## Chlamydomonas reinhardtii CP12 deletion mutant after 24 h at very low CO2 compared with high CO2 (1 to 109 of 219)

A Chlamydomonas reinhardtii strain in which the gene for CP12 was deleted was grown photoautotrophically at 2% CO2, then shifted for 24 hours to CO2-depleted air. CP12 is a small chloroplast protein that forms regulatory complexes with phosphoribulokinase and GAPDH of the Calvin-Benson cycle. Low CO2 normally induces the CO2-concentrating mechanism and moves Rubisco into the pyrenoid.

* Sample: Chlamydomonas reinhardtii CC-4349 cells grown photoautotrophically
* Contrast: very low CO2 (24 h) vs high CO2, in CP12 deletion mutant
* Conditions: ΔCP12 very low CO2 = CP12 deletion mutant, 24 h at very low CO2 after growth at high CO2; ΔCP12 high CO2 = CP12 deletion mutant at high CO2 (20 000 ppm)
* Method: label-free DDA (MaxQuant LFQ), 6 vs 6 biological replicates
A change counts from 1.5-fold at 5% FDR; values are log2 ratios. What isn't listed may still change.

Of 2732 proteins tested, 112 were higher and 107 lower in “ΔCP12 very low CO2” than in “ΔCP12 high CO2”.

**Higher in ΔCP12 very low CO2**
{"gene": "CHLRE_04g223300v5", "description": "Uncharacterized protein", "log2_ratio": "+9.8", "same_direction_in": "6/6"}
{"gene": "Cre08.g367500_4532.1.p", "description": "", "log2_ratio": "+6.2", "same_direction_in": "6/6"}
{"gene": "Cre05.g248450_4532.1.p", "description": "", "log2_ratio": "+5.2", "same_direction_in": "6/6"}
{"gene": "CHLRE_04g222800v5", "description": "LciD", "log2_ratio": "+4.3", "same_direction_in": "6/6"}
{"gene": "CHLRE_06g278098v5", "description": "Uncharacterized protein", "log2_ratio": "+4.1", "same_direction_in": "6/6"}
{"gene": "CHLRE_03g181200v5", "description": "methylcrotonoyl-CoA carboxylase", "log2_ratio": "+3.8", "same_direction_in": "6/6"}
{"gene": "CHLRE_06g310950v5", "description": "FAD dependent oxidoreductase domain-containing protein", "log2_ratio": "+3.4", "same_direction_in": "6/6"}
{"gene": "CHLRE_09g393543v5", "description": "Uncharacterized protein", "log2_ratio": "+3.1", "same_direction_in": "5/6"}
{"gene": "CHLRE_17g696850v5", "description": "HVA22-like protein", "log2_ratio": "+2.5", "same_direction_in": "6/6"}
{"gene": "CHLRE_07g338451v5", "description": "Fructose-1,6-bisphosphatase", "log2_ratio": "+2.5", "same_direction_in": "6/6"}
{"gene": "CHLRE_01g007950v5", "description": "Cytochrome P450", "log2_ratio": "+2.5", "same_direction_in": "3/3"}
{"gene": "CHLRE_07g342800v5", "description": "2-oxoadipate dioxygenase/decarboxylase", "log2_ratio": "+2.2", "same_direction_in": "6/6"}
{"gene": "CHLRE_08g384750v5", "description": "Alpha-amylase", "log2_ratio": "+2.2", "same_direction_in": "3/3"}
{"gene": "CHLRE_09g394473v5", "description": "CBM20 domain-containing protein", "log2_ratio": "+2.0", "same_direction_in": "6/6"}
{"gene": "Cre06.g307500_4532.1.p", "description": "", "log2_ratio": "+2.0", "same_direction_in": "6/6"}
{"gene": "CHLRE_15g641600v5", "description": "DUF2237 domain-containing protein", "log2_ratio": "+1.9", "same_direction_in": "3/3"}
{"gene": "CHLRE_11g467617v5", "description": "Uncharacterized protein", "log2_ratio": "+1.8", "same_direction_in": "6/6"}
{"gene": "CHLRE_02g143550v5", "description": "Uncharacterized protein", "log2_ratio": "+1.8", "same_direction_in": "6/6"}
{"gene": "CHLRE_12g533150v5", "description": "CHRD domain-containing protein", "log2_ratio": "+1.7", "same_direction_in": "4/4"}
{"gene": "CHLRE_11g467531v5", "description": "Flagellar associated protein", "log2_ratio": "+1.7", "same_direction_in": "6/6"}
{"gene": "CHLRE_16g668600v5", "description": "PDZ domain-containing protein", "log2_ratio": "+1.6", "same_direction_in": "6/6"}
{"gene": "CHLRE_07g315750v5", "description": "Ketoreductase domain-containing protein", "log2_ratio": "+1.6", "same_direction_in": "6/6"}
{"gene": "Cre01.g066552_4532.1.p", "description": "", "log2_ratio": "+1.5", "same_direction_in": "6/6"}
{"gene": "CHLRE_13g603500v5", "description": "Uncharacterized protein", "log2_ratio": "+1.5", "same_direction_in": "3/3"}
{"gene": "CHLRE_03g189350v5", "description": "DUF7148 domain-containing protein", "log2_ratio": "+1.5", "same_direction_in": "6/6"}
{"gene": "CHLRE_16g662600v5", "description": "Uncharacterized protein", "log2_ratio": "+1.5", "same_direction_in": "6/6"}
{"gene": "CHLRE_03g143947v5", "description": "SnoaL-like domain-containing protein", "log2_ratio": "+1.4", "same_direction_in": "5/5"}
{"gene": "CHLRE_13g568400v5", "description": "AAA+ ATPase domain-containing protein", "log2_ratio": "+1.4", "same_direction_in": "6/6"}
{"gene": "CHLRE_10g423300v5", "description": "Peptidase S9 prolyl oligopeptidase catalytic domain-containing protein", "log2_ratio": "+1.4", "same_direction_in": "6/6"}
{"gene": "CHLRE_11g480950v5", "description": "HMG box domain-containing protein", "log2_ratio": "+1.3", "same_direction_in": "3/3"}
{"gene": "CHLRE_09g392208v5", "description": "Uncharacterized protein", "log2_ratio": "+1.3", "same_direction_in": "5/6"}
{"gene": "CHLRE_02g087150v5", "description": "Uncharacterized protein", "log2_ratio": "+1.3", "same_direction_in": "6/6"}
{"gene": "CHLRE_02g145250v5", "description": "40S ribosomal protein S27", "log2_ratio": "+1.2", "same_direction_in": "5/5"}
{"gene": "Cre10.g452800_4532.1.p", "description": "", "log2_ratio": "+1.2", "same_direction_in": "6/6"}
{"gene": "CHLRE_02g147100v5", "description": "Uncharacterized protein", "log2_ratio": "+1.2", "same_direction_in": "4/4"}
{"gene": "CHLRE_05g241950v5", "description": "Uncharacterized protein", "log2_ratio": "+1.2", "same_direction_in": "6/6"}
{"gene": "CHLRE_09g401886v5", "description": "Cytochrome c peroxidase, mitochondrial", "log2_ratio": "+1.2", "same_direction_in": "6/6"}
{"gene": "CHLRE_06g285250v5", "description": "Chlorophyll a-b binding protein, chloroplastic", "log2_ratio": "+1.2", "same_direction_in": "3/3"}
{"gene": "CHLRE_10g423250v5", "description": "Malate dehydrogenase", "log2_ratio": "+1.2", "same_direction_in": "6/6"}
{"gene": "CHLRE_12g542350v5", "description": "UspA domain-containing protein", "log2_ratio": "+1.2", "same_direction_in": "5/5"}
{"gene": "CHLRE_16g682100v5", "description": "Ketoreductase domain-containing protein", "log2_ratio": "+1.2", "same_direction_in": "6/6"}
{"gene": "CHLRE_10g466850v5", "description": "peptidylprolyl isomerase", "log2_ratio": "+1.2", "same_direction_in": "2/2"}
{"gene": "CHLRE_01g005150v5", "description": "Aminotransferase class V domain-containing protein", "log2_ratio": "+1.2", "same_direction_in": "6/6"}
{"gene": "CHLRE_02g143650v5", "description": "Uncharacterized protein", "log2_ratio": "+1.2", "same_direction_in": "6/6"}
{"gene": "CHLRE_16g668350v5", "description": "Uncharacterized protein", "log2_ratio": "+1.1", "same_direction_in": "5/5"}
{"gene": "CHLRE_16g687950v5", "description": "Electron transfer flavoprotein subunit alpha", "log2_ratio": "+1.1", "same_direction_in": "6/6"}
{"gene": "CHLRE_03g189300v5", "description": "Plastid lipid-associated protein/fibrillin conserved domain-containing protein", "log2_ratio": "+1.1", "same_direction_in": "6/6"}
{"gene": "CHLRE_12g560800v5", "description": "Peptidase M20 dimerisation domain-containing protein", "log2_ratio": "+1.1", "same_direction_in": "6/6"}
{"gene": "CHLRE_06g296400v5", "description": "Isovaleryl-CoA dehydrogenase, mitochondrial", "log2_ratio": "+1.1", "same_direction_in": "6/6"}
{"gene": "CHLRE_12g551900v5", "description": "Uncharacterized protein", "log2_ratio": "+1.0", "same_direction_in": "3/3"}
{"gene": "CHLRE_08g370550v5", "description": "FAD-binding PCMH-type domain-containing protein", "log2_ratio": "+1.0", "same_direction_in": "6/6"}
{"gene": "GPX5", "description": "Glutathione peroxidase-like peroxiredoxin GPX5", "log2_ratio": "+1.0", "same_direction_in": "6/6"}
{"gene": "CHLRE_03g202950v5", "description": "Calmodulin", "log2_ratio": "+1.0", "same_direction_in": "6/6"}
{"gene": "CHLRE_03g158500v5", "description": "Protein kinase domain-containing protein", "log2_ratio": "+0.9", "same_direction_in": "3/3"}
{"gene": "CHLRE_06g295450v5", "description": "Uncharacterized protein", "log2_ratio": "+0.9", "same_direction_in": "6/6"}

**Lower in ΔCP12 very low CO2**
{"id": "CHLRE_05g240850v5", "protein_name": "Uncharacterized protein", "log2_ratio": -3.4, "same_direction_in": "6/6"}
{"id": "CHLRE_07g325500v5", "protein_name": "magnesium chelatase", "log2_ratio": -2.4, "same_direction_in": "6/6"}
{"id": "CHLRE_17g721450v5", "protein_name": "Uncharacterized protein", "log2_ratio": -2.3, "same_direction_in": "5/5"}
{"id": "CHLRE_01g051500v5", "protein_name": "Uncharacterized protein", "log2_ratio": -2.2, "same_direction_in": "3/3"}
{"id": "THI1", "protein_name": "Thiamine thiazole synthase, chloroplastic", "log2_ratio": -2.2, "same_direction_in": "6/6"}
{"id": "CHLRE_02g142266v5", "protein_name": "CYP97A5", "log2_ratio": -2.1, "same_direction_in": "5/5"}
{"id": "CHLRE_10g458500v5", "protein_name": "aspartate kinase", "log2_ratio": -2.1, "same_direction_in": "5/6"}
{"id": "CHLRE_10g445050v5", "protein_name": "RCK C-terminal domain-containing protein", "log2_ratio": -2.0, "same_direction_in": "2/2"}
{"id": "CHLRE_07g335200v5", "protein_name": "Elongation factor Tu, chloroplastic", "log2_ratio": -2.0, "same_direction_in": "4/5"}
{"id": "CHLRE_13g570350v5", "protein_name": "ABC1 atypical kinase-like domain-containing protein", "log2_ratio": -1.9, "same_direction_in": "4/4"}
{"id": "CHLRE_12g490500v5", "protein_name": "Uncharacterized protein", "log2_ratio": -1.8, "same_direction_in": "5/5"}
{"id": "Cre07.g342150_4532.3.p", "protein_name": "", "log2_ratio": -1.7, "same_direction_in": "4/4"}
{"id": "CHLRE_11g467781v5", "protein_name": "ABC transporter domain-containing protein", "log2_ratio": -1.6, "same_direction_in": "5/5"}
{"id": "CHLRE_15g643550v5", "protein_name": "pyridoxal 5'-phosphate synthase (glutamine hydrolyzing)", "log2_ratio": -1.6, "same_direction_in": "6/6"}
{"id": "PORA", "protein_name": "Protochlorophyllide reductase, chloroplastic", "log2_ratio": -1.5, "same_direction_in": "6/6"}
{"id": "CHLRE_02g081050v5", "protein_name": "Flagellar associated protein", "log2_ratio": -1.5, "same_direction_in": "6/6"}
{"id": "Cre07.g324200_4532.1.p", "protein_name": "", "log2_ratio": -1.5, "same_direction_in": "6/6"}
{"id": "CHLRE_11g467700v5", "protein_name": "Uroporphyrinogen decarboxylase", "log2_ratio": -1.4, "same_direction_in": "6/6"}
{"id": "Cre09.g393150_4532.2.p", "protein_name": "", "log2_ratio": -1.4, "same_direction_in": "6/6"}
{"id": "CHLRE_08g373100v5", "protein_name": "Cytochrome P450", "log2_ratio": -1.4, "same_direction_in": "6/6"}
{"id": "CHLRE_10g432900v5", "protein_name": "NADP-dependent oxidoreductase domain-containing protein", "log2_ratio": -1.4, "same_direction_in": "4/4"}
{"id": "CHLRE_01g050950v5", "protein_name": "Geranylgeranyl diphosphate reductase, chloroplastic", "log2_ratio": -1.3, "same_direction_in": "6/6"}
{"id": "CHLRE_07g314150v5", "protein_name": "Zeta-carotene desaturase", "log2_ratio": -1.3, "same_direction_in": "6/6"}
{"id": "CHLRE_13g578650v5", "protein_name": "NAD(P)-binding domain-containing protein", "log2_ratio": -1.3, "same_direction_in": "6/6"}
{"id": "CHLRE_06g257950v5", "protein_name": "Aspartate aminotransferase", "log2_ratio": -1.3, "same_direction_in": "6/6"}
{"id": "CHLRE_02g084000v5", "protein_name": "Uncharacterized protein", "log2_ratio": -1.2, "same_direction_in": "6/6"}
{"id": "CHLRE_12g515850v5", "protein_name": "DNA sliding clamp PCNA", "log2_ratio": -1.2, "same_direction_in": "6/6"}
{"id": "CHLRE_01g004500v5", "protein_name": "Aconitase/3-isopropylmalate dehydratase large subunit alpha/beta/alpha domain-containing protein", "log2_ratio": -1.2, "same_direction_in": "6/6"}
{"id": "CHLRE_05g242000v5", "protein_name": "Mg-protoporphyrin IX chelatase", "log2_ratio": -1.2, "same_direction_in": "6/6"}
{"id": "CHLRE_01g049600v5", "protein_name": "CGL160/ATPI domain-containing protein", "log2_ratio": -1.1, "same_direction_in": "2/2"}
{"id": "CHLRE_17g726750v5", "protein_name": "Phospho-2-dehydro-3-deoxyheptonate aldolase", "log2_ratio": -1.1, "same_direction_in": "6/6"}
{"id": "CHLRE_03g155850v5", "protein_name": "SPOC domain-containing protein", "log2_ratio": -1.1, "same_direction_in": "5/5"}
{"id": "CHLRE_12g554103v5", "protein_name": "Uncharacterized protein", "log2_ratio": -1.1, "same_direction_in": "3/3"}
{"id": "CHLRE_02g092350v5", "protein_name": "Uncharacterized protein", "log2_ratio": -1.1, "same_direction_in": "6/6"}
{"id": "CHLRE_12g492350v5", "protein_name": "Uncharacterized protein", "log2_ratio": -1.1, "same_direction_in": "5/5"}
{"id": "CHLRE_02g091050v5", "protein_name": "Delta-aminolevulinic acid dehydratase", "log2_ratio": -1.1, "same_direction_in": "5/6"}
{"id": "CHLRE_11g479750v5", "protein_name": "signal-recognition-particle GTPase", "log2_ratio": -1.1, "same_direction_in": "6/6"}
{"id": "CHLRE_02g118300v5", "protein_name": "RNA helicase", "log2_ratio": -1.1, "same_direction_in": "2/2"}
{"id": "CHLRE_12g510050v5", "protein_name": "magnesium-protoporphyrin IX monomethyl ester (oxidative) cyclase", "log2_ratio": -1.1, "same_direction_in": "6/6"}
{"id": "CHLRE_01g027550v5", "protein_name": "Cytochrome P450", "log2_ratio": -1.1, "same_direction_in": "6/6"}
{"id": "CHLRE_09g388850v5", "protein_name": "Calcium-transporting ATPase", "log2_ratio": -1.0, "same_direction_in": "3/3"}
{"id": "CHLRE_03g199535v5", "protein_name": "Low molecular mass early light-induced protein", "log2_ratio": -1.0, "same_direction_in": "6/6"}
{"id": "CHLRE_14g617900v5", "protein_name": "Uncharacterized protein", "log2_ratio": -1.0, "same_direction_in": "3/3"}
{"id": "Cre13.g590500_4532.5.p", "protein_name": "", "log2_ratio": -1.0, "same_direction_in": "5/5"}
{"id": "CHLRE_03g180750v5", "protein_name": "5-methyltetrahydropteroyltriglutamate--homocysteine S-methyltransferase", "log2_ratio": -1.0, "same_direction_in": "6/6"}
{"id": "Cre12.g509650_4532.1.p", "protein_name": "", "log2_ratio": -1.0, "same_direction_in": "6/6"}
{"id": "CHLRE_12g510800v5", "protein_name": "Mg-protoporphyrin IX chelatase", "log2_ratio": -1.0, "same_direction_in": "6/6"}
{"id": "CHLRE_17g725200v5", "protein_name": "MDR-like ABC transporter", "log2_ratio": -1.0, "same_direction_in": "4/5"}
{"id": "CreCp.g802321_4532.1.p", "protein_name": "", "log2_ratio": -1.0, "same_direction_in": "6/6"}
{"id": "CHLRE_10g441200v5", "protein_name": "HTH La-type RNA-binding domain-containing protein", "log2_ratio": -1.0, "same_direction_in": "6/6"}
{"id": "CHLRE_09g386758v5", "protein_name": "Acetolactate synthase", "log2_ratio": -0.9, "same_direction_in": "6/6"}
{"id": "CHLRE_03g165000v5", "protein_name": "Translation factor GUF1 homolog, chloroplastic", "log2_ratio": -0.9, "same_direction_in": "6/6"}
{"id": "CHLRE_03g181300v5", "protein_name": "3-phosphoshikimate 1-carboxyvinyltransferase", "log2_ratio": -0.9, "same_direction_in": "5/6"}
{"id": "CHLRE_10g439900v5", "protein_name": "Uncharacterized protein", "log2_ratio": -0.9, "same_direction_in": "6/6"}

Hallmark low-CO2 proteins still rise strongly without CP12, including CCP1 (the uncharacterized chromosome 4 protein at the top), LciD and the mitochondrial carbonic anhydrase from chromosome 5. Several tetrapyrrole-synthesis enzymes decrease, such as Mg-chelatase, protochlorophyllide reductase, uroporphyrinogen decarboxylase and glutamate-1-semialdehyde aminomutase.